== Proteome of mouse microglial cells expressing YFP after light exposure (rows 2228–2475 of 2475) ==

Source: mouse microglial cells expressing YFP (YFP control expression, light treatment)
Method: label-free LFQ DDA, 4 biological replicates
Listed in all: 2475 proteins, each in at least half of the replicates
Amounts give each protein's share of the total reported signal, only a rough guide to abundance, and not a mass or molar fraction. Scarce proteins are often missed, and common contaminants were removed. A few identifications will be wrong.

Rank	Gene	Protein	Share (ppm)
2228	Naa35	N-alpha-acetyltransferase 35, NatC auxiliary subunit	33
2229	Piezo1	Piezo-type mechanosensitive ion channel component 1	33
2230	Cybb	NADPH oxidase 2	33
2231	Golt1b	Vesicle transport protein GOT1B	33
2232	Kif3a	Kinesin-like protein KIF3A	33
2233	Rab32	Ras-related protein Rab-32	33
2234	Ints9	Integrator complex subunit 9	32
2235	Rbbp6	E3 ubiquitin-protein ligase RBBP6	32
2236	Selenot	Thioredoxin reductase-like selenoprotein T	32
2237	Adprs	ADP-ribosylhydrolase ARH3	32
2238	Abcd4	Lysosomal cobalamin transporter ABCD4	32
2239	Man1b1	Endoplasmic reticulum mannosyl-oligosaccharide 1,2-alpha-mannosidase	32
2240	Rpa3	Replication protein A 14 kDa subunit	32
2241	Top2b	DNA topoisomerase 2-beta	32
2242	Mospd2	Motile sperm domain-containing protein 2	32
2243	Prim2	DNA primase large subunit	32
2244	Dhrs1	Dehydrogenase/reductase SDR family member 1	32
2245	Wapl	Wings apart-like protein homolog	32
2246	Cdc73	Parafibromin	32
2247	Tmlhe	Trimethyllysine dioxygenase, mitochondrial	32
2248	Abcb1b/Abcb1a	ATP-dependent translocase ABCB1	32
2249	Morf4l2	Mortality factor 4-like protein 2	32
2250	Paxbp1	PAX3- and PAX7-binding protein 1	32
2251	Nudcd2	NudC domain-containing protein 2	32
2252	Ublcp1	Ubiquitin-like domain-containing CTD phosphatase 1	32
2253	Usp16	Ubiquitin carboxyl-terminal hydrolase 16	31
2254	Ncapd3	Condensin-2 complex subunit D3	31
2255	Atp6v1g1	V-type proton ATPase subunit G 1	31
2256	Snx9	Sorting nexin-9	31
2257	Vps39	Vam6/Vps39-like protein	31
2258	Tmem165	Putative divalent cation/proton antiporter TMEM165	31
2259	Arfgap2	ADP-ribosylation factor GTPase-activating protein 2	31
2260	Exoc7	Exocyst complex component 7	31
2261	Sde2	Splicing regulator SDE2	31
2262	Akap1	A-kinase anchor protein 1, mitochondrial	31
2263	Swap70	Switch-associated protein 70	31
2264	Nvl	Nuclear valosin-containing protein-like	31
2265	Atad2	ATPase family AAA domain-containing protein 2	31
2266	Terf2	Telomeric repeat-binding factor 2	31
2267	Tdp1	Tyrosyl-DNA phosphodiesterase 1	31
2268	Tanc1	Protein TANC1	31
2269	Ugdh	UDP-glucose 6-dehydrogenase	31
2270	Sec23a	Protein transport protein Sec23A	31
2271	Dnajc5	DnaJ homolog subfamily C member 5	31
2272	Stoml2	Stomatin-like protein 2, mitochondrial	30
2273	Unc93b1	Protein unc-93 homolog B1	30
2274	Mfn2	Mitofusin-2	30
2275	Zc3h11a	Zinc finger CCCH domain-containing protein 11A	30
2276	Tpx2	Targeting protein for Xklp2	30
2277	Prkci	Protein kinase C iota type	30
2278	Aar2	Protein AAR2 homolog	30
2279	Tyms	Thymidylate synthase	30
2280	Ppp4r2	Serine/threonine-protein phosphatase 4 regulatory subunit 2	30
2281	Agpat4	1-acyl-sn-glycerol-3-phosphate acyltransferase delta	30
2282	Pold1	DNA polymerase delta catalytic subunit	30
2283	Chmp4b	Charged multivesicular body protein 4b	30
2284	Med19	Mediator of RNA polymerase II transcription subunit 19	29
2285	Dhx30	ATP-dependent RNA helicase DHX30	29
2286	Atg13	Autophagy-related protein 13	29
2287	Timm9	Mitochondrial import inner membrane translocase subunit Tim9	29
2288	Wdr4	tRNA (guanine-N(7)-)-methyltransferase non-catalytic subunit WDR4	29
2289	Exoc4	Exocyst complex component 4	29
2290	Ube3a	Ubiquitin-protein ligase E3A	29
2291	Ptpre	Receptor-type tyrosine-protein phosphatase epsilon	29
2292	Dhx8	ATP-dependent RNA helicase DHX8	29
2293	Ndufaf2	NADH dehydrogenase [ubiquinone] 1 alpha subcomplex assembly factor 2	29
2294	Wdr91	WD repeat-containing protein 91	29
2295	Ufd1	Ubiquitin recognition factor in ER-associated degradation protein 1	29
2296	Ncapg2	Condensin-2 complex subunit G2	28
2297	Dcaf8	DDB1- and CUL4-associated factor 8	28
2298	Cxxc1	CXXC-type zinc finger protein 1	28
2299	Srp9	Signal recognition particle 9 kDa protein	28
2300	Ints7	Integrator complex subunit 7	28
2301	Eci1	Enoyl-CoA delta isomerase 1, mitochondrial	28
2302	Atg2b	Autophagy-related protein 2 homolog B	28
2303	Chchd2	Coiled-coil-helix-coiled-coil-helix domain-containing protein 2	28
2304	Ahcyl2	Putative adenosylhomocysteinase 3	28
2305	Sts	Steryl-sulfatase	28
2306	Morf4l1	Mortality factor 4-like protein 1	28
2307	Lima1	LIM domain and actin-binding protein 1	28
2308	Tcf25	Ribosome quality control complex subunit TCF25	28
2309	Ptpra	Receptor-type tyrosine-protein phosphatase alpha	28
2310	Ccnb1	G2/mitotic-specific cyclin-B1	28
2311	Dhx29	ATP-dependent RNA helicase DHX29	28
2312	Capn1	Calpain-1 catalytic subunit	27
2313	Rcl1	RNA 3'-terminal phosphate cyclase-like protein	27
2314	Myd88	Myeloid differentiation primary response protein MyD88	27
2315	Ezh2	Histone-lysine N-methyltransferase EZH2	27
2316	Nqo2	Ribosyldihydronicotinamide dehydrogenase [quinone]	27
2317	Pip4k2c	Phosphatidylinositol 5-phosphate 4-kinase type-2 gamma	26
2318	Clybl	Citramalyl-CoA lyase, mitochondrial	26
2319	Ripk1	Receptor-interacting serine/threonine-protein kinase 1	26
2320	Epb41l5	Band 4.1-like protein 5	26
2321	Mars2	Methionine--tRNA ligase, mitochondrial	26
2322	Sntb2	Beta-2-syntrophin	26
2323	Nelfb	Negative elongation factor B	26
2324	Cert1	Ceramide transfer protein	26
2325	Mrpl19	Large ribosomal subunit protein bL19m	26
2326	Tor1a	Torsin-1A	26
2327	Hexb	Beta-hexosaminidase subunit beta	26
2328	Hmgcl	Hydroxymethylglutaryl-CoA lyase, mitochondrial	25
2329	Nol8	Nucleolar protein 8	25
2330	Ercc6l	DNA excision repair protein ERCC-6-like	25
2331	Fam114a2	Protein FAM114A2	25
2332	Upp1	Uridine phosphorylase 1	24
2333	Synj1	Synaptojanin-1	24
2334	Septin8	Septin-8	24
2335	Lipa	Lysosomal acid lipase/cholesteryl ester hydrolase	24
2336	Dnajb4	DnaJ homolog subfamily B member 4	24
2337	Dnajc3	DnaJ homolog subfamily C member 3	24
2338	Peds1	Plasmanylethanolamine desaturase 1	24
2339	Polr1e	DNA-directed RNA polymerase I subunit RPA49	24
2340	Fv4	MLV-related proviral Env polyprotein	23
2341	Pdhx	Pyruvate dehydrogenase protein X component, mitochondrial	23
2342	Usp48	Ubiquitin carboxyl-terminal hydrolase 48	23
2343	Tpp1	Tripeptidyl-peptidase 1	23
2344	Cog7	Conserved oligomeric Golgi complex subunit 7	23
2345	Ormdl2/Ormdl1	ORM1-like protein 2	23
2346	Ppip5k2	Inositol hexakisphosphate and diphosphoinositol-pentakisphosphate kinase 2	23
2347	Nit2	Omega-amidase NIT2	22
2348	Opa1	Dynamin-like GTPase OPA1, mitochondrial	22
2349	Thumpd1	THUMP domain-containing protein 1	22
2350	Osbpl9	Oxysterol-binding protein-related protein 9	22
2351	Dnajc16	DnaJ homolog subfamily C member 16	22
2352	Sgta	Small glutamine-rich tetratricopeptide repeat-containing protein alpha	22
2353	Fam241a	Uncharacterized protein FAM241A	22
2354	Morc2a	ATPase MORC2A	22
2355	Ugt1a6	UDP-glucuronosyltransferase 1A6	22
2356	Cox15	Heme A synthase COX15	22
2357	Vps50	Syndetin	22
2358	Trrap	Transformation/transcription domain-associated protein	22
2359	Pogz	Pogo transposable element with ZNF domain	22
2360	Coil	Coilin	22
2361	Ifi211	Interferon-activable protein 211	22
2362	Nudt2	Bis(5'-nucleosyl)-tetraphosphatase [asymmetrical]	22
2363	Osgep	tRNA N6-adenosine threonylcarbamoyltransferase	22
2364	Morc3	MORC family CW-type zinc finger protein 3	21
2365	Scly	Selenocysteine lyase	21
2366	Ifit1	Antiviral innate immune response effector IFIT1	21
2367	Steap3	Metalloreductase STEAP3	21
2368	Lcp2	Lymphocyte cytosolic protein 2	21
2369	Cpt2	Carnitine O-palmitoyltransferase 2, mitochondrial	21
2370	Hsd11b1	11-beta-hydroxysteroid dehydrogenase 1	21
2371	Tnpo2	Transportin-2	21
2372	Galm	Galactose mutarotase	21
2373	Mapkapk2	MAP kinase-activated protein kinase 2	21
2374	Pik3cg	Phosphatidylinositol 4,5-bisphosphate 3-kinase catalytic subunit gamma isoform	20
2375	Chd8/Chd6/Chd9/…	Chromodomain-helicase-DNA-binding protein 8	20
2376	Kpna1	Importin subunit alpha-5	20
2377	Csnk2b	Casein kinase II subunit beta	20
2378	Tefm	Transcription elongation factor, mitochondrial	20
2379	Poglut2	Protein O-glucosyltransferase 2	19
2380	Dars2	Aspartate--tRNA ligase, mitochondrial	19
2381	Tbc1d10b	TBC1 domain family member 10B	19
2382	Hexa	Beta-hexosaminidase subunit alpha	19
2383	Mrps34	Small ribosomal subunit protein mS34	19
2384	Zyg11b	Protein zyg-11 homolog B	19
2385	Slc6a6	Sodium- and chloride-dependent taurine transporter	18
2386	Pon2	Serum paraoxonase/arylesterase 2	18
2387	Fn1	Fibronectin	18
2388	Dhrs13	Dehydrogenase/reductase SDR family member 13	18
2389	Pals2	Protein PALS2	18
2390	Slc11a2	Natural resistance-associated macrophage protein 2	18
2391	Akap10	A-kinase anchor protein 10, mitochondrial	18
2392	Cfap20	Cilia- and flagella-associated protein 20	18
2393	Plk1	Serine/threonine-protein kinase PLK1	18
2394	Eif4e2	Eukaryotic translation initiation factor 4E type 2	18
2395	Slc25a22	Mitochondrial glutamate carrier 1	18
2396	Yme1l1	ATP-dependent zinc metalloprotease YME1L1	18
2397	Wdr74	WD repeat-containing protein 74	17
2398	Zc3hc1	Zinc finger C3HC-type protein 1	17
2399	Rassf4	Ras association domain-containing protein 4	17
2400	Prim1	DNA primase small subunit	17
2401	Smap	Small acidic protein	17
2402	Pycr3	Pyrroline-5-carboxylate reductase 3	17
2403	Chmp2a	Charged multivesicular body protein 2a	17
2404	Adar	Double-stranded RNA-specific adenosine deaminase	16
2405	Numa1	Nuclear mitotic apparatus protein 1	16
2406	Naf1	H/ACA ribonucleoprotein complex non-core subunit NAF1	16
2407	Prkrip1	PRKR-interacting protein 1	16
2408	Spats2	Spermatogenesis-associated serine-rich protein 2	16
2409	Wdr11	WD repeat-containing protein 11	16
2410	Ppil2	RING-type E3 ubiquitin-protein ligase PPIL2	16
2411	Ppwd1	Peptidylprolyl isomerase domain and WD repeat-containing protein 1	16
2412	Gtf2e2	General transcription factor IIE subunit 2	16
2413	Pcyox1l	Prenylcysteine oxidase 1-like	15
2414	Aco1	Cytoplasmic aconitate hydratase	15
2415	Pgs1	CDP-diacylglycerol--glycerol-3-phosphate 3-phosphatidyltransferase, mitochondrial	15
2416	Purb	Transcriptional regulator protein Pur-beta	15
2417	Emc8	ER membrane protein complex subunit 8	15
2418	Gbp3	Guanylate-binding protein 3	15
2419	Nsmce2	E3 SUMO-protein ligase NSE2	15
2420	Gmppa	Mannose-1-phosphate guanylyltransferase regulatory subunit alpha	15
2421	Glmn	Glomulin	14
2422	Pop4	Ribonuclease P protein subunit p29	14
2423	Urb1	Nucleolar pre-ribosomal-associated protein 1	14
2424	Pik3c3	Phosphatidylinositol 3-kinase catalytic subunit type 3	14
2425	Urod	Uroporphyrinogen decarboxylase	14
2426	Spi1	Transcription factor PU.1	14
2427	Nob1	RNA-binding protein NOB1	14
2428	Dpp7	Dipeptidyl peptidase 2	14
2429	Nt5dc3	5'-nucleotidase domain-containing protein 3	14
2430	Cers6	Ceramide synthase 6	13
2431	Slc23a2	Solute carrier family 23 member 2	13
2432	Txndc17	Thioredoxin domain-containing protein 17	13
2433	Tpr	Nucleoprotein TPR	13
2434	Hpf1	Histone PARylation factor 1	13
2435	Cwf19l1	CWF19-like protein 1	13
2436	Cdk5	Cyclin-dependent kinase 5	13
2437	Sp100	Nuclear autoantigen Sp-100	13
2438	Stat6	Signal transducer and transcription activator 6	13
2439	Itpr1	Inositol 1,4,5-trisphosphate-gated calcium channel ITPR1	12
2440	Mta3	Metastasis-associated protein MTA3	12
2441	Gak	Cyclin-G-associated kinase	12
2442	Kif3b	Kinesin-like protein KIF3B	12
2443	Cgas	Cyclic GMP-AMP synthase	12
2444	Tbc1d13	TBC1 domain family member 13	11
2445	Bud31	Protein BUD31 homolog	11
2446	L2hgdh	L-2-hydroxyglutarate dehydrogenase, mitochondrial	11
2447	Dnaja3	DnaJ homolog subfamily A member 3, mitochondrial	11
2448	Aurkb	Aurora kinase B	11
2449	Idi1	Isopentenyl-diphosphate Delta-isomerase 1	11
2450	Nit1	Deaminated glutathione amidase	11
2451	Radx	RPA-related protein RADX	10
2452	Lig3	DNA ligase 3	10
2453	Slc27a4	Long-chain fatty acid transport protein 4	10
2454	Sfxn2	Sideroflexin-2	10
2455	Galnt2	Polypeptide N-acetylgalactosaminyltransferase 2	10
2456	Ilk	Scaffold protein ILK	10
2457	Dnaaf5	Dynein axonemal assembly factor 5	10
2458	Pea15	Astrocytic phosphoprotein PEA-15	9.9
2459	Dph1	2-(3-amino-3-carboxypropyl)histidine synthase subunit 1	9.5
2460	Chkb	Choline/ethanolamine kinase	9.5
2461	Polr3c	DNA-directed RNA polymerase III subunit RPC3	9.3
2462	Heatr5a	HEAT repeat-containing protein 5A	9.1
2463	Nhsl3	NHS-like protein 3	8.8
2464	Pef1	Peflin	8.6
2465	Pik3ap1	Phosphoinositide 3-kinase adapter protein 1	8.4
2466	RtcA	RNA 3'-terminal phosphate cyclase	8.4
2467	Cnp	2',3'-cyclic-nucleotide 3'-phosphodiesterase	8
2468	Wdr6	tRNA (34-2'-O)-methyltransferase regulator WDR6	7.9
2469	Spg11	Spatacsin	7.8
2470	Slc25a25	Mitochondrial adenyl nucleotide antiporter SLC25A25	7.6
2471	Telo2	Telomere length regulation protein TEL2 homolog	7.5
2472	Cdk18	Cyclin-dependent kinase 18	7
2473	Ints4	Integrator complex subunit 4	6.9
2474	Alg9	Alpha-1,2-mannosyltransferase ALG9	6.2
2475	Ehbp1l1	EH domain-binding protein 1-like protein 1	5.1